SMC4 (Structural maintenance of chromosomes protein 4), Homo sapiens (entries 1 to 257 of 1029)

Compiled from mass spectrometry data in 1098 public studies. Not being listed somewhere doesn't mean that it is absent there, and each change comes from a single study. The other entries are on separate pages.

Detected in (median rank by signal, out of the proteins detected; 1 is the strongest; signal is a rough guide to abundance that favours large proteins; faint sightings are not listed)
- 1BR3-hTERT cells	#60 of 7400 (1 study)
- OCI-Ly1 cells	#92 of 7900 (1 study)
- embryoid bodies	#88 of 7200 (1 study)
- NALM-6 cells	#120 of 8100 (1 study)
- SNU-C5 cells (Homo sapiens with Escherichia coli)	#140 of 9100 (1 study)
- TEX cells	#120 of 6800 (1 study)
- SNU-C5 cells	#140 of 8000 (1 study)
- cervical squamous cell carcinoma cells	#120 of 6300 (1 study)
- giant cell tumor of bone cells	#140 of 7000 (1 study)
- SW480 and SW620 cells	#110 of 3700 (1 study)
- LM2 cells	#160 of 7400 (1 study)
- RC-K8 cells	#170 of 7800 (1 study)
- osteosarcoma cells	#160 of 7100 (1 study)
- MDA-MB-231-LM2 cells	#140 of 5600 (1 study)
- MEL202 R625G-DEG cells	#180 of 7900 (1 study)
- HLE-B3 cells	#140 of 4600 (1 study)
- U1 cells (Homo sapiens with Human immunodeficiency virus 1)	#180 of 6400 (1 study)
- cancer cell lines	#180 of 6900 (2 studies, 130 to 230)
- CHME3 cells	#140 of 3800 (1 study)
- SNU-423 cells	#200 of 6600 (1 study)
- K029A cells	#210 of 6600 (1 study)
- GSC456 glioblastoma stem cells	#220 of 7000 (1 study)
- ovarian clear cell carcinoma cells	#210 of 6100 (1 study)
- 1321N1 cells	#280 of 11000 (1 study)
- A549-hACE2 cells (Homo sapiens with Severe acute respiratory syndrome coronavirus 2)	#220 of 6700 (1 study)
- A549 cells (Homo sapiens with Simian adenovirus Y25 with Severe acute respiratory syndrome coronavirus 2)	#220 of 6400 (1 study)
- renal proximal tubular epithelial cells (Homo sapiens with BK polyomavirus)	#240 of 7500 (1 study)
- HFFF-TERT fibroblasts (Homo sapiens with Vaccinia virus)	#240 of 6900 (2 studies, 210 to 260)
- C-28/I2 cells	#180 of 3800 (1 study)
- KMS-34 cells	#200 of 4700 (1 study)
- HaCaT cells (Homo sapiens with Human alphaherpesvirus 1)	#220 of 5800 (1 study)
- AC16 cells (Homo sapiens with Severe acute respiratory syndrome coronavirus 2)	#200 of 4400 (1 study)
- A549-hACE2 cells	#250 of 6700 (1 study)
- renal proximal tubular epithelial cells	#270 of 7500 (1 study)
- HFFF-TERT fibroblasts	#260 of 6900 (2 studies, 250 to 280)
- KBM-7 cells	#280 of 7500 (1 study)
- bladder cancer cell lines	#230 of 4900 (1 study)
- A673 cells	#260 of 5900 (2 studies, 130 to 380)
- urothelial cells (Homo sapiens with BK polyomavirus)	#290 of 7500 (1 study)
- urothelial cells	#290 of 7500 (1 study)
- MCF7 and T47D cells	#290 of 7400 (1 study)
- MOLT-4 cells	#260 of 5600 (2 studies, 170 to 350)
- HK-2 cells (Homo sapiens with Severe acute respiratory syndrome coronavirus 2)	#240 of 4300 (1 study)
- stem cell-derived cerebral organoids	#280 of 5600 (1 study)
- fibroblasts (Homo sapiens with Murine respirovirus)	#330 of 7300 (1 study)
- Hep3B2.1-7 cells	#330 of 6600 (1 study)
- GP2d cells	#330 of 6200 (1 study)
- cultured cancer cells	#390 of 8300 (1 study)
- TIG-3 cells	#350 of 6700 (1 study)
- NCI-H1568 cells	#360 of 7200 (1 study)
- 293T cells (Homo sapiens with Severe acute respiratory syndrome coronavirus 2)	#380 of 7600 (1 study)
- luminal progenitor cells	#340 of 5800 (1 study)
- ML-2 cells	#340 of 5800 (1 study)
- bone marrow stromal stem cells	#270 of 3700 (1 study)
- RPMI-8226 cells	#310 of 4900 (3 studies, 230 to 1400)
- Ewing sarcoma xenograft tumors (Homo sapiens with Mus musculus)	#340 of 5600 (1 study)
- A549 cells (Homo sapiens with Human adenovirus C serotype 5)	#340 of 5600 (1 study)
- T2 cells	#320 of 4700 (1 study)
- mammary epithelial and breast cancer cell lines	#310 of 4300 (1 study)
- Huh7 cells (Homo sapiens with MERS coronavirus)	#410 of 6900 (1 study)
- Ewing sarcoma cells	#430 of 7300 (1 study)
- U937 cells	#370 of 5400 (6 studies, 100 to 1300)
- testis	#390 of 5700 (1 study)
- MM6 cells	#400 of 5900 (1 study)
- JeKo-1 cells	#390 of 5500 (1 study)
- gingival fibroblasts (Homo sapiens with Human alphaherpesvirus 1)	#380 of 5200 (1 study)
- mesangial cells	#440 of 6800 (1 study)
- Panc 10.05 cells	#400 of 5500 (1 study)
- low-grade serous ovarian cancer cells	#320 of 3400 (1 study)
- SW1990 cells	#470 of 7000 (1 study)
- IMR-32 cells	#320 of 3200 (1 study)
- activated CD4+ T cells	#340 of 3400 (1 study)
- Mono-Mac-6 cells	#450 of 6000 (1 study)
- SEM cells	#530 of 8100 (1 study)
- SKOV3-IP1 cells	#470 of 6300 (1 study)
- SK-N-BE(2) cells (Homo sapiens with Human alphaherpesvirus 3)	#450 of 5600 (1 study)
- Burkitt lymphoma tumor	#420 of 4900 (1 study)
- BLM cells	#530 of 7700 (1 study)
- Flp-In T-REx 293 cells	#560 of 8300 (1 study)
- SaOS-2 cells	#510 of 7000 (1 study)
- KG-1a cells	#470 of 6000 (1 study)
- urothelial tumoroids	#380 of 3800 (1 study)
- ERα-CALUX cells	#420 of 4700 (1 study)
- HEL92.1.7 cells	#470 of 5800 (1 study)
- LS180 cells	#640 of 11000 (1 study)
- LS1034 cells	#550 of 7900 (1 study)
- SK-MEL-239 cells	#430 of 4700 (1 study)
- HCCLM3 cells	#480 of 5800 (1 study)
- Caco-2 cells	#470 of 5700 (4 studies, 220 to 1200)
- OCI-AML5 cells	#480 of 5900 (1 study)
- 293T cells	#460 of 5400 (2 studies, 380 to 550)
- Hs 578T cells	#480 of 5600 (2 studies, 270 to 700)
- KG-1 cells	#500 of 6000 (1 study)
- Caco-2 cells (Homo sapiens with Severe acute respiratory syndrome coronavirus 2)	#460 of 5100 (4 studies, 250 to 490)
- COR-L24 cells	#610 of 8500 (1 study)
- A549-ACE2 cells	#500 of 5700 (3 studies, 94 to 1600)
- SD-1 cells	#510 of 5700 (1 study)
- WM239A cells	#570 of 7200 (1 study)
- RS4;11 cells	#520 of 5800 (1 study)
- lymphoblastoid cells	#410 of 3600 (2 studies, 140 to 680)
- bone marrow mesenchymal stem cells	#510 of 5500 (2 studies, 330 to 690)
- MDA-MB-468 cells	#510 of 5600 (5 studies, 260 to 1000)
- BT-549 cells	#530 of 5900 (4 studies, 130 to 1800)
- A549-ACE2 cells (Homo sapiens with Severe acute respiratory syndrome coronavirus 2)	#530 of 5700 (3 studies, 120 to 1800)
- NCI-H929 cells	#660 of 8500 (1 study)
- OECM-1 cells	#580 of 6700 (1 study)
- HFE145 cells	#350 of 2400 (1 study)
- JJN-3 cells	#660 of 8400 (1 study)
- 92-1 cells	#400 of 2900 (1 study)
- LX-2 cells	#630 of 7300 (2 studies, 620 to 630)
- LNCaP AI cells	#600 of 6700 (1 study)
- transplanted colon organoids	#500 of 4700 (1 study)
- U2OS cells	#520 of 5000 (19 studies, middle half 320 to 860)
- U251 cells	#550 of 5400 (3 studies, 450 to 910)
- SIG-M5 cells	#570 of 5800 (1 study)
- colon organoids	#550 of 5400 (2 studies, 530 to 570)
- KM12L4a cells	#570 of 5600 (1 study)
- D283 Med cells	#740 of 9600 (1 study)
- A549 cells (Homo sapiens with Influenza A virus)	#640 of 7100 (4 studies, 470 to 2100)
- lymphoma cell lines	#730 of 9100 (1 study)
- Huh7 cells (Homo sapiens with SARS coronavirus)	#620 of 6500 (1 study)
- THP-1 macrophages (Homo sapiens with Vaccinia virus)	#660 of 7200 (1 study)
- hTERT RPE-1 cells	#660 of 7100 (3 studies, 330 to 1200)
- mesenchymal stem cells	#650 of 6900 (2 studies, 610 to 690)
- UM-UC-3 cells	#510 of 4100 (2 studies, 480 to 540)
- HFFF-TERT fibroblasts (Homo sapiens with human cytomegalovirus)	#600 of 5800 (1 study)
- pancreatic stellate cells	#510 of 4200 (1 study)
- HUVEC-CS cells	#620 of 5900 (1 study)
- tumor pericytes	#600 of 5600 (1 study)
- WaGa cells (Homo sapiens with Merkel cell polyomavirus)	#520 of 4200 (1 study)
- Kasumi-1 cells	#540 of 4500 (3 studies, 170 to 1400)
- SKM-1 cells	#630 of 6000 (1 study)
- KYSE-270 cells	#750 of 8300 (1 study)
- H9 embryonic stem cells	#560 of 4600 (1 study)
- osteoblasts	#700 of 7100 (1 study)
- B-ALL cells	#360 of 1800 (1 study)
- iPSC-derived astrocytes (Homo sapiens with JC polyomavirus)	#730 of 7600 (1 study)
- A549 cells (Homo sapiens with Influenza B virus)	#620 of 5300 (1 study)
- iPSC-derived neuronal cells	#740 of 7600 (1 study)
- GAMG cells	#710 of 7000 (2 studies, 380 to 1000)
- LNCaP-abl cells	#370 of 1900 (1 study)
- T-ALL cells	#590 of 4800 (2 studies, 130 to 1100)
- naive pluripotent stem cells	#560 of 4300 (1 study)
- SET-2 cells	#660 of 5900 (1 study)
- dermal microvascular endothelial cells	#700 of 6700 (2 studies, 460 to 940)
- NCI-H1975 cells	#640 of 5500 (2 studies, 550 to 730)
- NB1 cells	#790 of 8300 (2 studies, 360 to 1200)
- SW480 cells	#710 of 6700 (8 studies, middle half 540 to 1000)
- HPB-ALL cells	#500 of 3200 (1 study)
- patient-derived glioblastoma cells	#560 of 4100 (1 study)
- BxPC-3 cells	#510 of 3300 (3 studies, 500 to 710)
- CD34+ hematopoietic stem/progenitor cells	#740 of 7000 (1 study)
- MFM223 and MDA-MB-231 cells	#740 of 6900 (1 study)
- MD55A3 cells	#790 of 7700 (1 study)
- iPSC-derived neural cells	#820 of 8300 (1 study)
- CCRF-CEM cells	#550 of 3600 (1 study)
- THP-1 cells (Homo sapiens with Semliki Forest virus)	#640 of 4900 (1 study)
- Huh7 cells (Homo sapiens with Severe acute respiratory syndrome coronavirus 2)	#710 of 5900 (2 studies, 580 to 840)
- HFFF2 cells (Homo sapiens with Human betaherpesvirus 5)	#770 of 6800 (1 study)
- UT-7 cells	#710 of 5900 (1 study)
- KARPAS-45 cells	#540 of 3400 (1 study)
- cultured breast cell line	#780 of 6900 (1 study)
- HPNE cells	#660 of 4900 (1 study)
- SK-MEL-147 cells	#840 of 8000 (1 study)
- neural stem cells	#860 of 8400 (2 studies, 780 to 940)
- PNT1A cells	#690 of 5300 (1 study)
- PL-21 cells	#720 of 5700 (1 study)
- LOUCY cells	#570 of 3600 (1 study)
- SU.86.86 cells	#840 of 7900 (1 study)
- Mast97 cells	#890 of 8700 (1 study)
- Patu-T cells	#500 of 2800 (1 study)
- A549 cells (Homo sapiens with Severe acute respiratory syndrome coronavirus 2)	#610 of 4100 (4 studies, 340 to 1200)
- fibroblasts (Homo sapiens with human cytomegalovirus)	#780 of 6600 (1 study)
- urothelial tumor cells	#580 of 3700 (1 study)
- HEK293T cells	#660 of 4700 (50 studies, middle half 450 to 910)
- SCC61 cells	#550 of 3300 (1 study)
- OCI cells	#520 of 2900 (1 study)
- MAST109 cells	#900 of 8700 (1 study)
- Expi293F cells	#570 of 3400 (1 study)
- RKO cells	#710 of 5200 (9 studies, middle half 450 to 790)
- RD cells (Homo sapiens with Enterovirus A71)	#500 of 2600 (1 study)
- DAOY cells	#760 of 5900 (2 studies, 570 to 950)
- NT2-D1 cells	#680 of 4800 (1 study)
- mammary xenograft tumor (Homo sapiens with Mus musculus)	#900 of 8100 (1 study)
- A549 cells	#790 of 6200 (29 studies, middle half 430 to 1500)
- MOLT-16 cells	#580 of 3400 (1 study)
- SH-SY5Y cells	#840 of 7100 (16 studies, middle half 590 to 1200)
- QBI-293 cells	#840 of 7000 (1 study)
- P12-ICHIKAWA cells	#580 of 3300 (1 study)
- SK-N-BE(2) cells	#820 of 6600 (2 studies, 460 to 1200)
- CD4+ CAR-T cells	#730 of 5100 (1 study)
- MM.1S cells	#770 of 5600 (8 studies, middle half 300 to 1100)
- OCI-AML2 cells	#750 of 5200 (2 studies, 410 to 1100)
- HEK293A cells	#680 of 4400 (1 study)
- Jurkat cells	#780 of 5600 (19 studies, middle half 440 to 850)
- SUM159PT cells	#780 of 5600 (5 studies, 330 to 1300)
- A375 cells	#790 of 5800 (15 studies, middle half 630 to 1200)
- peripheral blood leukocytes	#670 of 4100 (1 study)
- iPSC-derived cardiac cells	#870 of 6800 (1 study)
- SK-MEL-28 cells	#880 of 7000 (2 studies, 400 to 1400)
- RD cells	#930 of 7700 (2 studies, 680 to 1200)
- WPMY-1 cells	#590 of 3100 (1 study)
- HSMM-C3 cells	#680 of 4100 (1 study)
- EOL-1 cells	#820 of 5900 (1 study)
- induced regulatory T cells	#630 of 3500 (1 study)
- AC16 cells	#860 of 6500 (2 studies, 860 to 870)
- SeAx cells	#630 of 3500 (1 study)
- NCI-H23 cells	#800 of 5400 (2 studies, 590 to 1000)
- A-498 cells	#800 of 5300 (2 studies, 580 to 1000)
- MNT-1 cells	#830 of 5800 (2 studies, 360 to 1300)
- T24 cells	#720 of 4400 (4 studies, 120 to 1100)
- A1847 cells	#730 of 4400 (1 study)
- HPAC cells	#720 of 4300 (2 studies, 640 to 800)
- neuroblastoma cells	#570 of 2700 (2 studies, 280 to 870)
- hESC-derived organoids	#940 of 7200 (1 study)
- bone marrow plasma cells	#860 of 5900 (1 study)
- LN-229 cells	#500 of 2000 (2 studies, 390 to 600)
- HSB-2 cells	#650 of 3300 (1 study)
- A431/CCKBR cells	#670 of 3500 (1 study)
- LUHMES cells	#770 of 4700 (2 studies, 380 to 1200)
- PLB-985 cells	#880 of 5900 (1 study)
- PEER cells	#660 of 3400 (1 study)
- THP-1 cells	#810 of 5000 (16 studies, middle half 470 to 1100)
- bone marrow reticulocytes	#480 of 1700 (1 study)
- HEK293T cells (Homo sapiens with Human immunodeficiency virus 2)	#330 of 810 (1 study)
- MUTZ-3 cells	#750 of 4200 (1 study)
- Ramos cells	#780 of 4500 (5 studies, 200 to 930)
- MDA-MB-231 cells	#750 of 4200 (39 studies, middle half 310 to 1000)
- ALL-SIL cells	#670 of 3300 (1 study)
- RERF-LC-KJ cells	#670 of 3300 (1 study)
- CD8+ CAR-T cells	#940 of 6400 (1 study)
- OMM2.3 cells	#680 of 3300 (1 study)
- NCM460 cells	#430 of 1300 (1 study)
- HAP1 cells	#990 of 7000 (12 studies, middle half 200 to 1000)
- T-REx-293 cells	#1000 of 7100 (2 studies, 610 to 1400)
- HaCaT cells	#750 of 3900 (7 studies, 210 to 1600)
- LPS141 cells	#980 of 6600 (1 study)
- MKL-1 cells (Homo sapiens with Merkel cell polyomavirus)	#750 of 3900 (1 study)
- MIA PaCa-2 cells	#870 of 5200 (12 studies, middle half 650 to 1200)
- SCaBER cells	#890 of 5400 (1 study)
- liver sinusoidal endothelial cells	#1000 of 6800 (1 study)
- SW620 cells	#860 of 5000 (6 studies, 570 to 1100)
- NCI-H1650 cells	#700 of 3300 (1 study)
- BJ-5ta cells	#980 of 6400 (1 study)
- HCT-15 cells	#900 of 5400 (1 study)
- iPS cells	#710 of 3400 (5 studies, 420 to 1100)
- Huh7 cells	#1000 of 7200 (11 studies, middle half 520 to 1800)
- KM12SM cells	#1000 of 6700 (1 study)
- PeTa cells	#750 of 3700 (1 study)
- MOLM-13 cells	#870 of 4800 (4 studies, 560 to 1300)
- prostate tumor orthograft (Homo sapiens with Mus musculus)	#680 of 3000 (1 study)
- KCNR cells	#1200 of 8700 (1 study)
- H4 neuroglioma cells	#740 of 3500 (1 study)
- Ishikawa cells	#920 of 5400 (2 studies, 290 to 1600)
- HEK293T cells (Homo sapiens with Severe acute respiratory syndrome coronavirus 2)	#920 of 5200 (1 study)
- BT-20 cells	#980 of 6000 (2 studies, 220 to 1700)
- SUIT-2.028 cells	#530 of 1700 (1 study)